Proteins in the detergent-insoluble fraction of human spinal cord from non-neurological controls [1-344 of 688]

Post-mortem spinal cord from donors without neurological disease was extracted sequentially with buffers of increasing solubilising strength, and the material left insoluble after sarkosyl detergent was dissolved in urea. This fraction enriches cytoskeletal and membrane proteins and any aggregated protein. The spinal cord is rich in myelinated white matter, and spinal cord anterior horn motor neurons are a principal target in ALS.

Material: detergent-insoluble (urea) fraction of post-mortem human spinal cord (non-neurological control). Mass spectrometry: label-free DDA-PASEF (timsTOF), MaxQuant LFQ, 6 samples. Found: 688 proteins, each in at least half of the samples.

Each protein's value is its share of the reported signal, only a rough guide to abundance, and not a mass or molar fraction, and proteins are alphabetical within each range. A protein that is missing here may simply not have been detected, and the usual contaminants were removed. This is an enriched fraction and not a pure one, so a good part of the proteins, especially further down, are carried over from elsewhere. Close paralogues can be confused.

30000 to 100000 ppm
symbol	usual location
ACTB	cytoplasm and cytoskeleton
GFAP	cytoplasm
HBB	
NEFL	cell projection and axon
NEFM	cytoplasm and cytoskeleton
PLP1	cell membrane and myelin membrane
TUBA1A	cytoplasm and cytoskeleton
TUBB4B	cytoplasm and cytoskeleton

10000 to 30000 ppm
symbol	usual location
CKB	cytoplasm and cytosol
CNP	membrane and melanosome
DPYSL2	cytoplasm and cytosol
GAPDH	cytoplasm and cytosol
HAPLN2	secreted and extracellular space
HBA1	
MBP	myelin membrane and nucleus
MPZ	cell membrane and myelin membrane
NEFH	cytoplasm and cytoskeleton
TUBB2B	cytoplasm and cytoskeleton

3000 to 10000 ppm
gene	usual location
ALB	secreted
ALDOA	cytoplasm and myofibril
ALDOC	
ATP1A3	cell membrane
ATP5F1A	mitochondrion and cell membrane
ATP5F1B	mitochondrion
CBR1	cytoplasm
COL6A1	secreted and extracellular space
COL6A3	secreted and extracellular space
CRYAB	cytoplasm and nucleus
DYNC1H1	cytoplasm and cytoskeleton
EEF1A1/EEF1A1P5	cytoplasm and nucleus
ENO1	cytoplasm and cell membrane
GNB1	
GSN	cytoplasm and cytoskeleton
HSP90AA1	nucleus and cytoplasm
HSPA12A	cytoplasm and nucleus
HSPA8	cytoplasm and melanosome
HSPG2	secreted and extracellular space
INA	
LAMB2	secreted and extracellular space
LAMC1	secreted and extracellular space
MAP1B	cytoplasm and cytoskeleton
NSF	cytoplasm
PC	mitochondrion
PKM	cytoplasm and nucleus
PLEC	cytoplasm and cytoskeleton
PRDX1	cytoplasm and melanosome
RPS27A/UBA52/UBB/…	cytoplasm and nucleus
SPTAN1	cytoplasm and cytoskeleton
SPTBN1	cytoplasm and cytoskeleton
TUBB3	cytoplasm and cytoskeleton
TUFM	mitochondrion
UCHL1	cytoplasm and endoplasmic reticulum
VCAN	secreted and extracellular space
VIM	cytoplasm and cytoskeleton

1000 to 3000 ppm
symbol	usual location
ALDH6A1	mitochondrion
ANK2	cytoplasm and cytoskeleton
ANXA2/ANXA2P2	secreted and extracellular space
ANXA6	cytoplasm and melanosome
AQP1	cell membrane
ATP1B1	cell membrane and apical cell membrane
BGN	secreted and extracellular space
CAMK2A	synapse and postsynaptic density
CAMK2G	sarcoplasmic reticulum membrane
CD9	cell membrane and membrane
CFL1	nucleus and cytoplasm
CLTC	cytoplasmic vesicle membrane and membrane
COL4A1	secreted and extracellular space
COL4A2	secreted and extracellular space
COL6A2	secreted and extracellular space
CSRP1	nucleus
DNM1	cell membrane and membrane
DPYSL3	cytoplasm and cell projection
EPB41L3	cytoplasm and cytoskeleton
FBN1	secreted and extracellular space
FBXO2	cytoplasm and microsome membrane
FGB	secreted
FGG	secreted
FLNC	cytoplasm and membrane
GDI1	cytoplasm and Golgi
GDI2	cytoplasm and membrane
GLUD1/GLUD2	mitochondrion and endoplasmic reticulum
GNAI2	cytoplasm and cytoskeleton
GNAO1	cell membrane and membrane
GNB2	cytoplasm and perinuclear region
GSTP1	cytoplasm and mitochondrion
GYG1	cytoplasm and nucleus
GYS1	
HADHA	mitochondrion
HADHB	mitochondrion and endoplasmic reticulum
HSP90AB1	cytoplasm and melanosome
HSPA1B/HSPA1A	cytoplasm and cytoskeleton
HSPA2	cytoplasm and cytoskeleton
HSPA9	mitochondrion and nucleus
HSPB1	cytoplasm and nucleus
IDH2	mitochondrion
LAMA2	secreted and extracellular space
LAMA5	secreted and extracellular space
LDHB	cytoplasm and mitochondrion
LGALS1	secreted and extracellular space
MDH1	cytoplasm and cytosol
MDH2	mitochondrion
MOG	cell membrane
NDUFS1	mitochondrion
NID1	secreted and extracellular space
PADI2	cytoplasm
PEBP1	cytoplasm
PFKP	cytoplasm
PGAM1	
PGK1	cytoplasm and cytosol
PHGDH	
PMP2	cytoplasm
PPIA	cytoplasm and secreted
PRDX6	cytoplasm and lysosome
PRELP	secreted and extracellular space
PRPH	cytoplasm and cytoskeleton
PRX	cell membrane and nucleus
PYGB	
SEPTIN2	cytoplasm and cytoskeleton
SEPTIN7	cytoplasm and chromosome
SIRT2	nucleus and cytoplasm
STXBP1	cytoplasm and cytosol
THY1	cell membrane
TINAGL1	secreted
TKT	
TPI1	cytoplasm
TUBA1B	cytoplasm and cytoskeleton
TUBA4A	cytoplasm and cytoskeleton
TUBB	cytoplasm and cytoskeleton
TUBB2A	cytoplasm and cytoskeleton
TUBB4A	cytoplasm and cytoskeleton
TUBB8	cytoplasm and cytoskeleton
UQCRC2	mitochondrion
VAT1	cytoplasm and mitochondrion
VDAC1	mitochondrion and cell membrane
VDAC2	mitochondrion and membrane
WDR1	cytoplasm and cytoskeleton
YWHAE	nucleus and cytoplasm
YWHAG	cytoplasm and cytosol
YWHAZ	cytoplasm and melanosome

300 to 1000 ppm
gene	usual location
AARS1	cytoplasm and nucleus
ACLY	cytoplasm and cytosol
ACO2	mitochondrion
ACOT7	cytoplasm and cytosol
ACTR1A	cytoplasm and cytoskeleton
AHNAK	nucleus
AKR7A2	mitochondrion and Golgi
ALAD	cytoplasm and cytosol
ALDH1A1	cytoplasm and cytosol
ALDH2	mitochondrion
ALDH7A1	cytoplasm and cytosol
ALDH9A1	cytoplasm and cytosol
ANXA1	nucleus and cytoplasm
ANXA5	
AQP4	cell membrane and basolateral cell membrane
ARF4	Golgi and membrane
ARHGDIA	cytoplasm
ATP1A1	cell membrane and basolateral cell membrane
ATP1A2	membrane and cell membrane
ATP5PO	mitochondrion
ATP6V1A	cytoplasm and cytosol
CA1	cytoplasm
CADM4	membrane
CAMK2B	cytoplasm and cytoskeleton
CAP1	cell membrane
CAVIN1	membrane and caveola
CCT2	cytoplasm
CCT3	cytoplasm
CD44	cell membrane and cell projection
CD81	cell membrane and basolateral cell membrane
CLU	secreted and cytoplasm
CNDP2	cytoplasm
CNTN1	cell membrane
DCN	secreted and extracellular space
DDAH1	
DLD	mitochondrion and nucleus
DNM2	cytoplasm and cytoskeleton
DNM3	cytoplasm and cytoskeleton
DSTN	
EIF4A2	
ENDOD1	secreted
ENO2	cytoplasm and cell membrane
ENPP6	cell membrane
EPB41L1	cytoplasm and cytoskeleton
EPB41L2	cytoplasm and cytoskeleton
ERLIN2	endoplasmic reticulum
FABP5	cytoplasm and nucleus
FASN	cytoplasm and melanosome
FLNA	cytoplasm and cell cortex
FLOT1	cell membrane and endosome
FLOT2	cell membrane and membrane
FMNL2	cytoplasm
FN1	secreted and extracellular space
FSCN1	cytoplasm and cytosol
FTL	cytoplasmic vesicle and autophagosome
GLS	mitochondrion and cytoplasm
GNAI1	nucleus and cytoplasm
GNAQ	cell membrane and Golgi
GNAS	cell membrane and apical cell membrane
GOT1	cytoplasm
GOT2	mitochondrion and cell membrane
GPD1	cytoplasm
GPI	cytoplasm and secreted
GSTK1	peroxisome
H2AC14/H2AC12/H2AJ/…	nucleus and chromosome
H4C1	nucleus and chromosome
HBD	
HNRNPA2B1	nucleus and nucleoplasm
HNRNPC/HNRNPCL2	nucleus
HNRNPH1	nucleus and nucleoplasm
HNRNPU	nucleus and chromosome
HSD17B10	mitochondrion
HSPA5	endoplasmic reticulum and melanosome
HSPD1	mitochondrion
IDH3A	mitochondrion
IGHG1	secreted and cell membrane
IGKC	secreted and cell membrane
KIF21A	cytoplasm and cytoskeleton
LAP3	cytoplasm
LDHA	cytoplasm
LLGL1	early endosome membrane and Golgi
LONP1	mitochondrion
LRPPRC	mitochondrion and nucleus
MAOB	mitochondrion
MAPK1	cytoplasm and cytoskeleton
MAPRE2	cytoplasm and cytoskeleton
MIF	secreted and cytoplasm
MSN	cell membrane and cytoplasm
MVP	cytoplasm and nucleus
MYH9	cytoplasm and cytoskeleton
MYO1D	cytoplasm and perikaryon
NAPB	membrane
NCAM1	cell membrane and secreted
NDUFA10	mitochondrion
NID2	secreted and extracellular space
NNT	mitochondrion
NPEPPS	cytoplasm and cytosol
OGDH	mitochondrion and nucleus
OTUB1	cytoplasm
PAFAH1B1	cytoplasm and cytoskeleton
PARK7	cell membrane and cytoplasm
PCBP1	nucleus and cytoplasm
PCBP2	nucleus and cytoplasm
PDHB	mitochondrion
PFKL	cytoplasm
PFKM	cytoplasm
PFN1	cytoplasm and cytoskeleton
PFN2	cytoplasm and cytoskeleton
PLCD3	membrane and cytoplasm
PPP2CB	cytoplasm and nucleus
PPP2R1A	cytoplasm and nucleus
PRKCA	cytoplasm and cell membrane
PRKCB	cytoplasm and nucleus
PRKCG	cytoplasm and perinuclear region
PSAT1	
PTGDS	rough endoplasmic reticulum and nucleus
PTGES3	cytoplasm
PYGM	
QDPR	
RAB1B/RAB1C	cytoplasm and membrane
RAB6B	Golgi and endoplasmic reticulum
RAB7A	cytoplasmic vesicle and phagosome membrane
RAN	nucleus and cytoplasm
RHOA	cell membrane and cytoplasm
RHOG	cell membrane
RNH1	cytoplasm and nucleus
RPL18	cytoplasm and cytosol
RTN4	endoplasmic reticulum and cell membrane
RUFY3	cytoplasm and endomembrane system
S100B	cytoplasm and nucleus
SCRN1	cytoplasm
SEPTIN8	cytoplasm and cytoskeleton
SLC25A12	mitochondrion
SLC25A3	mitochondrion
SLC25A4	mitochondrion and membrane
SLC25A6	mitochondrion and membrane
SOD1	cytoplasm and nucleus
ST13P4	cytoplasm
STOM	cell membrane and cytoplasm
STX1B	membrane and nucleus
SUCLA2	mitochondrion
SUCLG1	mitochondrion
SYN1	synapse and Golgi
TALDO1	nucleus and cytoplasm
TF	secreted
TNR	secreted and extracellular space
UBA1	cytoplasm and mitochondrion
UQCRC1	mitochondrion
USP5	cytoplasm and stress granule
VCP	cytoplasm and cytosol
VDAC3	mitochondrion and membrane
YWHAB	cytoplasm and melanosome

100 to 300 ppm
gene name	usual location
ACADVL	mitochondrion
ACSF2	mitochondrion
ADH5	cytoplasm
AK4	mitochondrion
AKR1C1	cytoplasm and cytosol
ANKFY1	cytoplasm and endosome membrane
AP2A1	cell membrane and membrane
ASAH1	lysosome and secreted
ATP5F1C	mitochondrion
CAMK2D	cell membrane and sarcolemma
CAND1	cytoplasm and nucleus
CAPN1	cytoplasm and cell membrane
CHDH	mitochondrion
CKMT1A	mitochondrion
COL18A1	secreted and extracellular space
COL1A2	secreted and extracellular space
CRYL1	cytoplasm
DARS1	cytoplasm and cytosol
DCTN1	cytoplasm and cytoskeleton
DLST	mitochondrion and nucleus
DPYSL5	cytoplasm
FHL1	cytoplasm and nucleus
GLIPR2	Golgi
GNA13	cell membrane and melanosome
GSTM2	cytoplasm
GSTM3	cytoplasm
HNRNPM	nucleus and nucleolus
HSD17B4	peroxisome
HSPA4	cytoplasm
HSPA4L	cytoplasm and nucleus
IARS2	mitochondrion
IDH3B	mitochondrion
IGLC3/IGLC2	secreted and cell membrane
KIF5C	cytoplasm and cytoskeleton
LAMB1	secreted and extracellular space
LANCL1	cytoplasm and cell membrane
LMNA	nucleus and nucleoplasm
MAG	cell membrane and membrane raft
NAP1L1	nucleus and melanosome
NAPA	cell membrane
NDUFV1	mitochondrion
PHB2	mitochondrion and cytoplasm
RHOB	late endosome membrane and cell membrane
RPS8	cytoplasm and membrane
SBSPON	secreted and extracellular space
SLC12A5	cell membrane and cell projection
SLC25A5	mitochondrion and membrane
STRAP	cytoplasm and nucleus
TCP1	cytoplasm and cytosol
TLN1	cell projection and ruffle membrane
TPPP3	cytoplasm and cytoskeleton
TRAP1	mitochondrion
YWHAQ	cytoplasm

The astrocyte intermediate filament GFAP, tubulins, neurofilaments and the myelin proteins PLP1, MBP and CNP dominate, reflecting the white-matter-rich, glia-heavy composition of spinal cord. Haemoglobin chains and albumin rank high, so blood retained in the tissue contributes to this fraction. Myelin protein P0 is typical of peripheral myelin, suggesting attached nerve roots, and basement-membrane and collagen VI proteins point to meninges or vessels.